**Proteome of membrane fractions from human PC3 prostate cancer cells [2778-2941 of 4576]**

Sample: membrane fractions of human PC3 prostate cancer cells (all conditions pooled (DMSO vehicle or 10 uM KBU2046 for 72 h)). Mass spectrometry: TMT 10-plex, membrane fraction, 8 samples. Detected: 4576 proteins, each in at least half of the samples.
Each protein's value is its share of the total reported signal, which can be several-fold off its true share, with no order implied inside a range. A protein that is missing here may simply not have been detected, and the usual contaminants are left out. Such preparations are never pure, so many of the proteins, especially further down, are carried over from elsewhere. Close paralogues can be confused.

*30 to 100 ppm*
ABI1 (Abl interactor 1) | annotated in: cytoplasm and nucleus
ACBD3 (Golgi resident protein GCP60) | annotated in: Golgi and mitochondrion
ANK3 (Ankyrin-3) | annotated in: cytoplasm and cytoskeleton
ANKFY1 (Rabankyrin-5) | annotated in: cytoplasm and endosome membrane
ANKRD17 (Ankyrin repeat domain-containing protein 17) | annotated in: cytoplasm and nucleus
APPL2 (DCC-interacting protein 13-beta) | annotated in: early endosome membrane and nucleus
ARF5 (ADP-ribosylation factor 5) | annotated in: Golgi and cytoplasm
ARFRP1 (ADP-ribosylation factor-related protein 1) | annotated in: Golgi
ARHGAP29 (Rho GTPase-activating protein 29)
ARID4A (AT-rich interactive domain-containing protein 4A) | annotated in: nucleus
ARL2 (ADP-ribosylation factor-like protein 2) | annotated in: mitochondrion and cytoplasm
ATXN2 (Ataxin-2) | annotated in: cytoplasm
B4GALT4 (Beta-1,4-galactosyltransferase 4) | annotated in: Golgi and secreted
BAD (Bcl2-associated agonist of cell death) | annotated in: mitochondrion and cytoplasm
BAX (Apoptosis regulator BAX) | annotated in: mitochondrion and cytoplasm
BBX (HMG box transcription factor BBX) | annotated in: nucleus
BCL2L12 (Bcl-2-like protein 12)
CALD1 (Caldesmon) | annotated in: cytoplasm and cytoskeleton
CCZ1B (Vacuolar fusion protein CCZ1 homolog B) | annotated in: lysosome
CDCA3 (Cell division cycle-associated protein 3) | annotated in: cytoplasm and cytosol
CDK5 (Cyclin-dependent kinase 5) | annotated in: cytoplasm and nucleus
CES2 (Cocaine esterase) | annotated in: endoplasmic reticulum
CHPF (Chondroitin sulfate synthase 2) | annotated in: Golgi and cytoplasm
CHPF2 (Chondroitin sulfate glucuronyltransferase) | annotated in: Golgi
CLTA (Clathrin light chain A) | annotated in: cytoplasmic vesicle membrane and membrane
CORO1A (Coronin-1A) | annotated in: cytoplasm and cytoskeleton
COTL1 (Coactosin-like protein) | annotated in: cytoplasm and cytoskeleton
COX11 (Cytochrome c oxidase assembly protein COX11, mitochondrial) | annotated in: mitochondrion
COX20 (Cytochrome c oxidase assembly protein COX20, mitochondrial) | annotated in: mitochondrion
COX7A2L (Cytochrome c oxidase subunit 7A2-like, mitochondrial) | annotated in: mitochondrion
CPNE8 (Copine-8)
CPSF7 (Cleavage and polyadenylation specificity factor subunit 7) | annotated in: nucleus and cytoplasm
CREB3L2 (Cyclic AMP-responsive element-binding protein 3-like protein 2) | annotated in: endoplasmic reticulum and nucleus
CRELD1 (Protein disulfide isomerase CRELD1) | annotated in: membrane
CRIP2 (Cysteine-rich protein 2)
CWF19L2 (CWF19-like protein 2)
DAZAP1 (DAZ-associated protein 1) | annotated in: cytoplasm and nucleus
DCUN1D3 (DCN1-like protein 3) | annotated in: cell membrane and cytoplasm
DGUOK (Deoxyguanosine kinase, mitochondrial) | annotated in: mitochondrion
DNAJC2 (DnaJ homolog subfamily C member 2) | annotated in: nucleus and cytoplasm
EDC3 (Enhancer of mRNA-decapping protein 3) | annotated in: cytoplasm and p-body
EIF2D (Eukaryotic translation initiation factor 2D) | annotated in: cytoplasm
FAM98A (Protein FAM98A)
FER (Tyrosine-protein kinase Fer) | annotated in: cytoplasm and cytoskeleton
FKBP11 (Peptidyl-prolyl cis-trans isomerase FKBP11) | annotated in: membrane
FNBP1 (Formin-binding protein 1) | annotated in: cytoplasm and cytoskeleton
FNBP1L (Formin-binding protein 1-like) | annotated in: cytoplasm and cytoskeleton
FOXRED2 (FAD-dependent oxidoreductase domain-containing protein 2) | annotated in: endoplasmic reticulum
GALNT4 (Polypeptide N-acetylgalactosaminyltransferase 4) | annotated in: Golgi
GCAT (2-amino-3-ketobutyrate coenzyme A ligase, mitochondrial) | annotated in: mitochondrion and nucleus
GCC1 (GRIP and coiled-coil domain-containing protein 1) | annotated in: cytoplasm and Golgi
GCFC2 (Intron Large complex component GCFC2) | annotated in: nucleus and nucleoplasm
GLOD4 (Glyoxalase domain-containing protein 4) | annotated in: mitochondrion
GMPS (GMP synthase [glutamine-hydrolyzing]) | annotated in: cytoplasm and cytosol
GPT2 (Alanine aminotransferase 2)
GRAMD2B (GRAM domain-containing protein 2B)
GSR (Glutathione reductase, mitochondrial) | annotated in: mitochondrion and cytoplasm
GSTZ1 (Maleylacetoacetate isomerase) | annotated in: cytoplasm
GTF2H2 (General transcription factor IIH subunit 2) | annotated in: nucleus
GTF2H3 (General transcription factor IIH subunit 3) | annotated in: nucleus
HAX1 (HCLS1-associated protein X-1) | annotated in: mitochondrion and endoplasmic reticulum
HSDL1 (Inactive hydroxysteroid dehydrogenase-like protein 1) | annotated in: mitochondrion
HSPA2 (Heat shock-related 70 kDa protein 2) | annotated in: cytoplasm and cytoskeleton
HUWE1 (E3 ubiquitin-protein ligase HUWE1) | annotated in: cytoplasm and nucleus
INPP5A (Inositol polyphosphate-5-phosphatase A) | annotated in: cell membrane and cell projection
ISOC1 (Isochorismatase domain-containing protein 1)
ISY1 (Pre-mRNA-splicing factor ISY1 homolog) | annotated in: nucleus
ITPRIP (Inositol 1,4,5-trisphosphate receptor-interacting protein) | annotated in: cell membrane and nucleus
KIF13B (Kinesin-like protein KIF13B) | annotated in: cytoplasm and cytoskeleton
KIF2A (Kinesin-like protein KIF2A) | annotated in: cytoplasm and cytoskeleton
KIRREL1 (Kin of IRRE-like protein 1) | annotated in: cell membrane
LEMD2 (LEM domain-containing protein 2) | annotated in: nucleus and cytoplasm
LGALS8 (Galectin-8) | annotated in: cytoplasmic vesicle and cytoplasm
LMTK2 (Serine/threonine-protein kinase LMTK2) | annotated in: membrane
LPP (Lipoma-preferred partner) | annotated in: nucleus and cytoplasm
LTA4H (Leukotriene A-4 hydrolase) | annotated in: cytoplasm
LYN (Tyrosine-protein kinase Lyn) | annotated in: cell membrane and nucleus
LYPLAL1 (Lysophospholipase-like protein 1) | annotated in: cytoplasm and cytosol
MBTPS1 (Membrane-bound transcription factor site-1 protease) | annotated in: endoplasmic reticulum and Golgi
MKI67 (Proliferation marker protein Ki-67) | annotated in: chromosome and nucleus
MRPL55 (Large ribosomal subunit protein mL55) | annotated in: mitochondrion
MTIF3 (Translation initiation factor IF-3, mitochondrial) | annotated in: mitochondrion
NAGA (Alpha-N-acetylgalactosaminidase) | annotated in: lysosome
NDRG3 (Protein NDRG3)
NECAP2 (Adaptin ear-binding coat-associated protein 2) | annotated in: cytoplasmic vesicle and clathrin-coated vesicle membrane
NELFA (Negative elongation factor A) | annotated in: nucleus
NIP7 (60S ribosome subunit biogenesis protein NIP7 homolog) | annotated in: nucleus and nucleolus
NMNAT1 (Nicotinamide/nicotinic acid mononucleotide adenylyltransferase 1) | annotated in: nucleus
NPTN (Neuroplastin) | annotated in: cell membrane and postsynaptic density
NUP43 (Nucleoporin Nup43) | annotated in: chromosome and centromere
OLA1 (Obg-like ATPase 1) | annotated in: cytoplasm and nucleus
OSBPL10 (Oxysterol-binding protein-related protein 10) | annotated in: cytoplasm and cytoskeleton
OSBPL5 (Oxysterol-binding protein-related protein 5) | annotated in: endoplasmic reticulum
OTUD6B (Deubiquitinase OTUD6B)
OXNAD1 (Oxidoreductase NAD-binding domain-containing protein 1)
PDE4DIP (Myomegalin) | annotated in: Golgi and cytoplasm
PI4K2B (Phosphatidylinositol 4-kinase type 2-beta) | annotated in: cytoplasm and cytosol
PIN1 (Peptidyl-prolyl cis-trans isomerase NIMA-interacting 1) | annotated in: nucleus and cytoplasm
PLA2G4A (Cytosolic phospholipase A2) | annotated in: cytoplasm and Golgi
PLPP3 (Phospholipid phosphatase 3) | annotated in: cell membrane and basolateral cell membrane
POLR1C (DNA-directed RNA polymerases I and III subunit RPAC1) | annotated in: nucleus and nucleolus
POLR2A (DNA-directed RNA polymerase II subunit RPB1) | annotated in: nucleus and cytoplasm
PPIH (Peptidyl-prolyl cis-trans isomerase H) | annotated in: nucleus and cytoplasm
PREPL (Prolyl endopeptidase-like) | annotated in: cytoplasm and cytosol
PRKACA (cAMP-dependent protein kinase catalytic subunit alpha) | annotated in: cytoplasm and cell membrane
PRPS2 (Ribose-phosphate pyrophosphokinase 2)
PSMD7 (26S proteasome non-ATPase regulatory subunit 7)
PTBP3 (Polypyrimidine tract-binding protein 3)
PTGFRN (Prostaglandin F2 receptor negative regulator) | annotated in: endoplasmic reticulum and Golgi
PTPRA (Receptor-type tyrosine-protein phosphatase alpha) | annotated in: cell membrane and cell junction
PTRHD1 (Putative peptidyl-tRNA hydrolase PTRHD1)
RALGAPA1 (Ral GTPase-activating protein subunit alpha-1) | annotated in: cytoplasm and nucleus
RBMX2 (RNA-binding motif protein, X-linked 2) | annotated in: nucleus
RDH13 (Retinol dehydrogenase 13) | annotated in: mitochondrion
RFTN1 (Raftlin) | annotated in: cell membrane and cytoplasm
RRS1 (Ribosome biogenesis regulatory protein homolog) | annotated in: nucleus and nucleolus
RTN2 (Reticulon-2) | annotated in: endoplasmic reticulum and sarcoplasmic reticulum membrane
SAMHD1 (Deoxynucleoside triphosphate triphosphohydrolase SAMHD1) | annotated in: nucleus and chromosome
SEC23IP (SEC23-interacting protein) | annotated in: cytoplasmic vesicle and copii-coated vesicle membrane
SEC24A (Protein transport protein Sec24A) | annotated in: cytoplasmic vesicle and copii-coated vesicle membrane
SELENOM (Selenoprotein M) | annotated in: cytoplasm and perinuclear region
SEPTIN6 (Septin-6) | annotated in: cytoplasm and cytoskeleton
SH3BP5L (SH3 domain-binding protein 5-like)
SLC25A46 (Mitochondrial outer membrane protein SLC25A46) | annotated in: mitochondrion
SLC39A10 (Zinc transporter ZIP10) | annotated in: cell membrane and apical cell membrane
SLC7A5 (Large neutral amino acids transporter small subunit 1) | annotated in: apical cell membrane and cell membrane
SPNS1 (Protein spinster homolog 1) | annotated in: lysosome and mitochondrion
ST3GAL4 (CMP-N-acetylneuraminate-beta-galactosamide-alpha-2,3-sialyltransferase 4) | annotated in: Golgi and secreted
SUMF2 (Inactive C-alpha-formylglycine-generating enzyme 2) | annotated in: endoplasmic reticulum
SVIL (Supervillin) | annotated in: cell membrane and cytoplasm
SVIP (Small VCP/p97-interacting protein) | annotated in: membrane and smooth endoplasmic reticulum membrane
TAFAZZIN (Tafazzin) | annotated in: mitochondrion and cytoplasm
TAMM41 (Phosphatidate cytidylyltransferase, mitochondrial) | annotated in: mitochondrion
TAX1BP1 (Tax1-binding protein 1) | annotated in: cytoplasm and mitochondrion
TBL3 (Transducin beta-like protein 3) | annotated in: nucleus and nucleolus
TCEA1 (Transcription elongation factor A protein 1) | annotated in: nucleus
TIMP1 (Metalloproteinase inhibitor 1) | annotated in: secreted
TJP2 (Tight junction protein 2) | annotated in: cell junction and adherens junction
TMEM59 (Transmembrane protein 59) | annotated in: late endosome membrane and lysosome
TMPPE (Transmembrane protein with metallophosphoesterase domain) | annotated in: membrane
TPCN1 (Two pore channel protein 1) | annotated in: lysosome and endosome membrane
TPX2 (Targeting protein for Xklp2) | annotated in: nucleus and cytoplasm
TRAPPC3 (Trafficking protein particle complex subunit 3) | annotated in: Golgi and endoplasmic reticulum
TRIM27 (Zinc finger protein RFP) | annotated in: nucleus and cytoplasm
TRIP13 (Pachytene checkpoint protein 2 homolog)
TRMT1 (tRNA (guanine(26)-N(2))-dimethyltransferase) | annotated in: mitochondrion and nucleus
TRUB1 (Pseudouridylate synthase TRUB1) | annotated in: nucleus and cytoplasm
TRUB2 (Pseudouridylate synthase TRUB2, mitochondrial) | annotated in: mitochondrion
TSPO (Translocator protein) | annotated in: mitochondrion
TTC14 (Tetratricopeptide repeat protein 14)
TUBB4B (Tubulin beta-4B chain) | annotated in: cytoplasm and cytoskeleton
TYK2 (Non-receptor tyrosine-protein kinase TYK2)
UBA6 (Ubiquitin-like modifier-activating enzyme 6)
UFM1 (Ubiquitin-fold modifier 1) | annotated in: nucleus and cytoplasm
UGP2 (UTP--glucose-1-phosphate uridylyltransferase) | annotated in: cytoplasm
UQCRH (Cytochrome b-c1 complex subunit 6, mitochondrial) | annotated in: mitochondrion
VPS39 (Vam6/Vps39-like protein) | annotated in: cytoplasm and lysosome
VPS41 (Vacuolar protein sorting-associated protein 41 homolog) | annotated in: endosome membrane and late endosome membrane
VRK1 (Serine/threonine-protein kinase VRK1) | annotated in: nucleus and cytoplasm
WDR33 (pre-mRNA 3' end processing protein WDR33) | annotated in: nucleus
YTHDF2 (YTH domain-containing family protein 2) | annotated in: cytoplasm and cytosol
ZC3H13 (Zinc finger CCCH domain-containing protein 13) | annotated in: nucleus and nucleoplasm
ZDHHC17 (Palmitoyltransferase ZDHHC17) | annotated in: Golgi and cytoplasmic vesicle membrane
ZDHHC6 (Palmitoyltransferase ZDHHC6) | annotated in: endoplasmic reticulum